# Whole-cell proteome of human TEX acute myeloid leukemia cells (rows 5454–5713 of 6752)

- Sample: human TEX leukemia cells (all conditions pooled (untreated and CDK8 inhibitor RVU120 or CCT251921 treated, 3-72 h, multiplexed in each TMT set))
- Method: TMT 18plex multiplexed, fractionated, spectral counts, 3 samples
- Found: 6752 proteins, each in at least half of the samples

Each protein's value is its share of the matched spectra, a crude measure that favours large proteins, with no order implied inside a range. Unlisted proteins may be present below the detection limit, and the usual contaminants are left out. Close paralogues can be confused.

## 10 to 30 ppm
{"Gene": "ABHD17A", "Protein id": "Q96GS6"}
{"Gene": "ABRACL", "Protein id": "Q9P1F3"}
{"Gene": "ACOT8", "Protein id": "O14734"}
{"Gene": "ADGRG3", "Protein id": "Q86Y34"}
{"Gene": "AFTPH", "Protein id": "Q6ULP2"}
{"Gene": "ALG6", "Protein id": "Q9Y672"}
{"Gene": "ALKBH2", "Protein id": "Q6NS38"}
{"Gene": "ALMS1", "Protein id": "Q8TCU4"}
{"Gene": "AMDHD2", "Protein id": "Q9Y303"}
{"Gene": "AMZ2", "Protein id": "Q86W34"}
{"Gene": "ANAPC4", "Protein id": "Q9UJX5"}
{"Gene": "ANGEL2", "Protein id": "Q5VTE6"}
{"Gene": "ANGPTL6", "Protein id": "Q8NI99"}
{"Gene": "ANKRD46", "Protein id": "Q86W74"}
{"Gene": "ANKRD52", "Protein id": "Q8NB46"}
{"Gene": "AP5M1", "Protein id": "Q9H0R1"}
{"Gene": "ARID3B", "Protein id": "Q8IVW6"}
{"Gene": "ARL6IP1", "Protein id": "Q15041"}
{"Gene": "ATG13", "Protein id": "O75143"}
{"Gene": "ATG4C", "Protein id": "Q96DT6"}
{"Gene": "ATPAF1", "Protein id": "Q5TC12"}
{"Gene": "BAHD1", "Protein id": "Q8TBE0"}
{"Gene": "BCKDHB", "Protein id": "P21953"}
{"Gene": "BICRA", "Protein id": "Q9NZM4"}
{"Gene": "BIRC3/BIRC2", "Protein id": "Q13489"}
{"Gene": "BLOC1S4", "Protein id": "Q9NUP1"}
{"Gene": "BLTP2", "Protein id": "Q14667"}
{"Gene": "BUB1", "Protein id": "O43683"}
{"Gene": "C12orf57", "Protein id": "Q99622"}
{"Gene": "CARD19", "Protein id": "Q96LW7"}
{"Gene": "CARD9", "Protein id": "Q9H257"}
{"Gene": "CARNMT1", "Protein id": "Q8N4J0"}
{"Gene": "CCNT2", "Protein id": "O60583"}
{"Gene": "CD81", "Protein id": "P60033"}
{"Gene": "CD84", "Protein id": "Q9UIB8"}
{"Gene": "CDCA3", "Protein id": "Q99618"}
{"Gene": "CDKN2C", "Protein id": "P42773"}
{"Gene": "CEBPA", "Protein id": "P49715"}
{"Gene": "CEBPD", "Protein id": "P49716"}
{"Gene": "CENPK", "Protein id": "Q9BS16"}
{"Gene": "CEP152", "Protein id": "O94986"}
{"Gene": "CEP83", "Protein id": "Q9Y592"}
{"Gene": "CEP97", "Protein id": "Q8IW35"}
{"Gene": "CHFR", "Protein id": "Q96EP1"}
{"Gene": "CHMP1B", "Protein id": "Q7LBR1"}
{"Gene": "CLC", "Protein id": "Q05315"}
{"Gene": "CLK3", "Protein id": "P49761"}
{"Gene": "CLN3", "Protein id": "Q13286"}
{"Gene": "CLSPN", "Protein id": "Q9HAW4"}
{"Gene": "COMMD2", "Protein id": "Q86X83"}
{"Gene": "COMMD8", "Protein id": "Q9NX08"}
{"Gene": "CPA3", "Protein id": "P15088"}
{"Gene": "CPXM1", "Protein id": "Q96SM3"}
{"Gene": "CRAT", "Protein id": "P43155"}
{"Gene": "CRTC2", "Protein id": "Q53ET0"}
{"Gene": "CRY2", "Protein id": "Q49AN0"}
{"Gene": "CWC25", "Protein id": "Q9NXE8"}
{"Gene": "D2HGDH", "Protein id": "Q8N465"}
{"Gene": "DCLRE1C", "Protein id": "Q96SD1"}
{"Gene": "DERL1", "Protein id": "Q9BUN8"}
{"Gene": "DLGAP4", "Protein id": "Q9Y2H0"}
{"Gene": "DMAC2", "Protein id": "Q9NW81"}
{"Gene": "DNA2", "Protein id": "P51530"}
{"Gene": "DNAJB2", "Protein id": "P25686"}
{"Gene": "DNAJC25", "Protein id": "Q9H1X3"}
{"Gene": "DNMT3B", "Protein id": "Q9UBC3"}
{"Gene": "DPH6", "Protein id": "Q7L8W6"}
{"Gene": "DPM3", "Protein id": "Q9P2X0"}
{"Gene": "DTL", "Protein id": "Q9NZJ0"}
{"Gene": "EAPP", "Protein id": "Q56P03"}
{"Gene": "EDEM2", "Protein id": "Q9BV94"}
{"Gene": "ELP5", "Protein id": "Q8TE02"}
{"Gene": "ENDOD1", "Protein id": "O94919"}
{"Gene": "ERO1B", "Protein id": "Q86YB8"}
{"Gene": "EVI2B", "Protein id": "P34910"}
{"Gene": "EXOG", "Protein id": "Q9Y2C4"}
{"Gene": "FANCL", "Protein id": "Q9NW38"}
{"Gene": "FBXL6", "Protein id": "Q8N531"}
{"Gene": "FBXO38", "Protein id": "Q6PIJ6"}
{"Gene": "FCHO2", "Protein id": "Q0JRZ9"}
{"Gene": "FDX2", "Protein id": "Q6P4F2"}
{"Gene": "FUNDC2", "Protein id": "Q9BWH2"}
{"Gene": "GATD1", "Protein id": "Q8NB37"}
{"Gene": "GFOD2/GFOD1", "Protein id": "Q3B7J2"}
{"Gene": "GINS2", "Protein id": "Q9Y248"}
{"Gene": "GMEB1", "Protein id": "Q9Y692"}
{"Gene": "GNG5", "Protein id": "P63218"}
{"Gene": "GNPTG", "Protein id": "Q9UJJ9"}
{"Gene": "GPAT4", "Protein id": "Q86UL3"}
{"Gene": "GPN3", "Protein id": "Q9UHW5"}
{"Gene": "GRAP2", "Protein id": "O75791"}
{"Gene": "GYPC", "Protein id": "P04921"}
{"Gene": "HDHD2", "Protein id": "Q9H0R4"}
{"Gene": "HEXD", "Protein id": "Q8WVB3"}
{"Gene": "HHEX", "Protein id": "Q03014"}
{"Gene": "HMCES", "Protein id": "Q96FZ2"}
{"Gene": "HMGXB4", "Protein id": "Q9UGU5"}
{"Gene": "HOMER1/HOMER2", "Protein id": "Q86YM7"}
{"Gene": "IFIT1", "Protein id": "P09914"}
{"Gene": "IFT122", "Protein id": "Q9HBG6"}
{"Gene": "IL10RB", "Protein id": "Q08334"}
{"Gene": "IL27RA", "Protein id": "Q6UWB1"}
{"Gene": "IMPA2", "Protein id": "O14732"}
{"Gene": "ING3", "Protein id": "Q9NXR8"}
{"Gene": "IP6K1", "Protein id": "Q92551"}
{"Gene": "ITGB5", "Protein id": "P18084"}
{"Gene": "ITPKA/ITPKB", "Protein id": "P23677"}
{"Gene": "IVNS1ABP", "Protein id": "Q9Y6Y0"}
{"Gene": "JADE2", "Protein id": "Q9NQC1"}
{"Gene": "JAM3", "Protein id": "Q9BX67"}
{"Gene": "KANSL1", "Protein id": "Q7Z3B3"}
{"Gene": "KATNAL1", "Protein id": "Q9BW62"}
{"Gene": "KCTD18", "Protein id": "Q6PI47"}
{"Gene": "KIF14", "Protein id": "Q15058"}
{"Gene": "KLHL26", "Protein id": "Q53HC5"}
{"Gene": "KYAT1", "Protein id": "Q16773"}
{"Gene": "L3HYPDH", "Protein id": "Q96EM0"}
{"Gene": "LAIR1/LAIR2", "Protein id": "Q6GTX8"}
{"Gene": "LENG1", "Protein id": "Q96BZ8"}
{"Gene": "LIMK2", "Protein id": "P53671"}
{"Gene": "LIN54", "Protein id": "Q6MZP7"}
{"Gene": "LIX1L", "Protein id": "Q8IVB5"}
{"Gene": "LMBRD1", "Protein id": "Q9NUN5"}
{"Gene": "LRRC8B/LRRC8A", "Protein id": "Q6P9F7"}
{"Gene": "LYRM4", "Protein id": "Q9HD34"}
{"Gene": "MACO1", "Protein id": "Q8N5G2"}
{"Gene": "MAFG", "Protein id": "O15525"}
{"Gene": "MAP1LC3B2/MAP1LC3B/MAP1LC3A", "Protein id": "A6NCE7"}
{"Gene": "MED21", "Protein id": "Q13503"}
{"Gene": "MICOS13", "Protein id": "Q5XKP0"}
{"Gene": "MMTAG2", "Protein id": "Q9BU76"}
{"Gene": "MOB2", "Protein id": "Q70IA6"}
{"Gene": "MPHOSPH6", "Protein id": "Q99547"}
{"Gene": "MRM1", "Protein id": "Q6IN84"}
{"Gene": "MRPL42", "Protein id": "Q9Y6G3"}
{"Gene": "MRPS16", "Protein id": "Q9Y3D3"}
{"Gene": "MT-ND5", "Protein id": "P03915"}
{"Gene": "MTERF4", "Protein id": "Q7Z6M4"}
{"Gene": "MUS81", "Protein id": "Q96NY9"}
{"Gene": "MYO5A", "Protein id": "Q9Y4I1"}
{"Gene": "NADK", "Protein id": "O95544"}
{"Gene": "NCKAP5L", "Protein id": "Q9HCH0"}
{"Gene": "NDST1", "Protein id": "P52848"}
{"Gene": "NDUFAF6", "Protein id": "Q330K2"}
{"Gene": "NEK1", "Protein id": "Q96PY6"}
{"Gene": "NFYB", "Protein id": "P25208"}
{"Gene": "NKAP", "Protein id": "Q8N5F7"}
{"Gene": "NRP1", "Protein id": "O14786"}
{"Gene": "NSD1", "Protein id": "Q96L73"}
{"Gene": "NUDT22", "Protein id": "Q9BRQ3"}
{"Gene": "OCIAD2", "Protein id": "Q56VL3"}
{"Gene": "OGFOD3", "Protein id": "Q6PK18"}
{"Gene": "PAFAH1B2", "Protein id": "P68402"}
{"Gene": "PCGF1", "Protein id": "Q9BSM1"}
{"Gene": "PCGF6", "Protein id": "Q9BYE7"}
{"Gene": "PDE6D", "Protein id": "O43924"}
{"Gene": "PDF", "Protein id": "Q9HBH1"}
{"Gene": "PEX16", "Protein id": "Q9Y5Y5"}
{"Gene": "PHAF1", "Protein id": "Q9BSU1"}
{"Gene": "POC5", "Protein id": "Q8NA72"}
{"Gene": "POLR2K", "Protein id": "P53803"}
{"Gene": "PPP1CC", "Protein id": "P36873"}
{"Gene": "PRCC", "Protein id": "Q92733"}
{"Gene": "PRDM15", "Protein id": "P57071"}
{"Gene": "PROS1", "Protein id": "P07225"}
{"Gene": "PVR", "Protein id": "P15151"}
{"Gene": "PXMP2", "Protein id": "Q9NR77"}
{"Gene": "RAB2B", "Protein id": "Q8WUD1"}
{"Gene": "RAB33B", "Protein id": "Q9H082"}
{"Gene": "RAPGEF2", "Protein id": "Q9Y4G8"}
{"Gene": "RAVER2", "Protein id": "Q9HCJ3"}
{"Gene": "RBBP9", "Protein id": "O75884"}
{"Gene": "RBMS1/RBMS3", "Protein id": "P29558"}
{"Gene": "REXO1", "Protein id": "Q8N1G1"}
{"Gene": "RINL", "Protein id": "Q6ZS11"}
{"Gene": "ROGDI", "Protein id": "Q9GZN7"}
{"Gene": "RPL22L1", "Protein id": "Q6P5R6"}
{"Gene": "SAR1B", "Protein id": "Q9Y6B6"}
{"Gene": "SCAPER", "Protein id": "Q9BY12"}
{"Gene": "SCLT1", "Protein id": "Q96NL6"}
{"Gene": "SELENOK", "Protein id": "Q9Y6D0"}
{"Gene": "SEPHS2", "Protein id": "Q99611"}
{"Gene": "SERPINF1", "Protein id": "P36955"}
{"Gene": "SETD1B", "Protein id": "Q9UPS6"}
{"Gene": "SIPA1L3", "Protein id": "O60292"}
{"Gene": "SKA2", "Protein id": "Q8WVK7"}
{"Gene": "SKP2", "Protein id": "Q13309"}
{"Gene": "SLC19A1", "Protein id": "P41440"}
{"Gene": "SLC25A46", "Protein id": "Q96AG3"}
{"Gene": "SMIM12", "Protein id": "Q96EX1"}
{"Gene": "SMIM7", "Protein id": "Q9BQ49"}
{"Gene": "SNAPC3", "Protein id": "Q92966"}
{"Gene": "SNX14", "Protein id": "Q9Y5W7"}
{"Gene": "SNX29P2/SNX29", "Protein id": "Q8IUI4"}
{"Gene": "SNX9", "Protein id": "Q9Y5X1"}
{"Gene": "SORBS3", "Protein id": "O60504"}
{"Gene": "SOWAHD", "Protein id": "A6NJG2"}
{"Gene": "STK17B", "Protein id": "O94768"}
{"Gene": "STRADA", "Protein id": "Q7RTN6"}
{"Gene": "SUCNR1", "Protein id": "Q9BXA5"}
{"Gene": "SUV39H2", "Protein id": "Q9H5I1"}
{"Gene": "SWSAP1", "Protein id": "Q6NVH7"}
{"Gene": "SYNGR2", "Protein id": "O43760"}
{"Gene": "TAF12", "Protein id": "Q16514"}
{"Gene": "TAF1C", "Protein id": "Q15572"}
{"Gene": "TANGO6", "Protein id": "Q9C0B7"}
{"Gene": "TBC1D25", "Protein id": "Q3MII6"}
{"Gene": "TBPL1", "Protein id": "P62380"}
{"Gene": "TERF1", "Protein id": "P54274"}
{"Gene": "TEX2", "Protein id": "Q8IWB9"}
{"Gene": "THAP12", "Protein id": "O43422"}
{"Gene": "THUMPD2", "Protein id": "Q9BTF0"}
{"Gene": "TK2", "Protein id": "O00142"}
{"Gene": "TLE5", "Protein id": "Q08117"}
{"Gene": "TMBIM6", "Protein id": "P55061"}
{"Gene": "TMC8", "Protein id": "Q8IU68"}
{"Gene": "TMEM259", "Protein id": "Q4ZIN3"}
{"Gene": "TMEM59", "Protein id": "Q9BXS4"}
{"Gene": "TNFSF13B", "Protein id": "Q9Y275"}
{"Gene": "TOB2", "Protein id": "Q14106"}
{"Gene": "TOMM40L", "Protein id": "Q969M1"}
{"Gene": "TRAM1", "Protein id": "Q15629"}
{"Gene": "TRIM16/TRIM16L", "Protein id": "O95361"}
{"Gene": "TRIM32", "Protein id": "Q13049"}
{"Gene": "TRMT61A", "Protein id": "Q96FX7"}
{"Gene": "TTL", "Protein id": "Q8NG68"}
{"Gene": "TTYH2", "Protein id": "Q9BSA4"}
{"Gene": "TUT4", "Protein id": "Q5TAX3"}
{"Gene": "TYW5", "Protein id": "A2RUC4"}
{"Gene": "UAP1L1", "Protein id": "Q3KQV9"}
{"Gene": "UBE2B", "Protein id": "P63146"}
{"Gene": "UBE2J2", "Protein id": "Q8N2K1"}
{"Gene": "USP42", "Protein id": "Q9H9J4"}
{"Gene": "VEZT", "Protein id": "Q9HBM0"}
{"Gene": "VKORC1", "Protein id": "Q9BQB6"}
{"Gene": "VPS26C", "Protein id": "O14972"}
{"Gene": "VPS72", "Protein id": "Q15906"}
{"Gene": "WDFY2", "Protein id": "Q96P53"}
{"Gene": "WDR19", "Protein id": "Q8NEZ3"}
{"Gene": "WWOX", "Protein id": "Q9NZC7"}
{"Gene": "YAF2/RYBP", "Protein id": "Q8IY57"}
{"Gene": "YIPF3", "Protein id": "Q9GZM5"}
{"Gene": "YJU2B", "Protein id": "P13994"}
{"Gene": "ZDHHC13", "Protein id": "Q8IUH4"}
{"Gene": "ZFYVE21", "Protein id": "Q9BQ24"}
{"Gene": "ZHX1", "Protein id": "Q9UKY1"}
{"Gene": "ZHX3", "Protein id": "Q9H4I2"}
{"Gene": "ZKSCAN8", "Protein id": "Q15776"}
{"Gene": "ZNF121", "Protein id": "P58317"}
{"Gene": "ZNF274", "Protein id": "Q96GC6"}
{"Gene": "ZNF444", "Protein id": "Q8N0Y2"}
{"Gene": "ZNF490", "Protein id": "Q9ULM2"}
{"Gene": "ZNF511", "Protein id": "Q8NB15"}
{"Gene": "ZNF512B", "Protein id": "Q96KM6"}
{"Gene": "ZNF587B/ZNF552", "Protein id": "E7ETH6"}
{"Gene": "ZNF618", "Protein id": "Q5T7W0"}
{"Gene": "ZNF691", "Protein id": "Q5VV52"}
{"Gene": "ZNF770", "Protein id": "Q6IQ21"}
{"Gene": "ZNRD2", "Protein id": "O60232"}
{"Gene": "ZSWIM8", "Protein id": "A7E2V4"}